**Endurance treadmill training and the plasma proteome of high-fat-fed male mice**

Male C57BL/6J mice on a high-fat diet (45% of calories from fat) either ran 40-minute endurance bouts on a treadmill three times a week or stayed sedentary. The study tested exercise both started together with the diet and started after mice had already been on the diet for some weeks. Plasma was collected in the fed state and analysed without depletion by data-independent mass spectrometry.

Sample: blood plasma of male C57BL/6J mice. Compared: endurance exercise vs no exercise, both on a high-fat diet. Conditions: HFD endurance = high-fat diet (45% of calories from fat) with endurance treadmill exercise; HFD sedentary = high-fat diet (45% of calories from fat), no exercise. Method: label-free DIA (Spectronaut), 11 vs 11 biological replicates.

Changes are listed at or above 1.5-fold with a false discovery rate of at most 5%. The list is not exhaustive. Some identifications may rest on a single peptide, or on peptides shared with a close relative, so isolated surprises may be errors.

Of 310 proteins compared, 15 were higher and 5 lower in “HFD endurance” than in “HFD sedentary”.

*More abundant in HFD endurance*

| symbol | fold change | replicates agreeing | q |
| --- | --- | --- | --- |
| Ighv8-8 | 4.5× | 11/11 | 0.02 |
| Serpina1e | 3.9× | 11/11 | 0.004 |
| Igkv12-98 | 2.7× | 10/10 | 0.02 |
| Ighg2c | 2.6× | 11/11 | 0.007 |
| Mup7 | 2.3× | 10/10 | 0.04 |
| Lifr | 2.2× | 11/11 | 0.0006 |
| Igkv5-43 | 2.1× | 10/11 | 0.007 |
| C8b | 2× | 11/11 | 0.004 |
| Apcs | 1.9× | 8/9 | 0.04 |
| Igkv2-137 | 1.9× | 10/11 | 0.04 |
| Egfr | 1.9× | 11/11 | 0.009 |
| Igkv5-48 | 1.7× | 10/11 | 0.04 |
| C8g | 1.7× | 11/11 | 0.004 |
| Igkc | 1.6× | 11/11 | 0.02 |
| C6 | 1.5× | 11/11 | 0.04 |

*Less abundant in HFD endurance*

| gene name | fold change | replicates agreeing | q |
| --- | --- | --- | --- |
| Serpina7 | 2.5× | 10/11 | 0.006 |
| Fabp4 | 2.3× | 9/9 | 0.02 |
| Ca3 | 2.2× | 9/9 | 0.05 |
| Apoe | 1.9× | 11/11 | 0.0006 |
| Bche | 1.5× | 11/11 | 0.04 |

The changes largely run opposite to the effect of the high-fat diet itself. Alpha-1-antitrypsin 1-5, the LIF receptor, soluble EGFR and complement C8 chains are higher in trained mice, while thyroxine-binding globulin, adipocyte fatty acid-binding protein and apolipoprotein E are lower. Immunoglobulin variable-region changes are likely to reflect differences in individual antibody repertoires rather than exercise.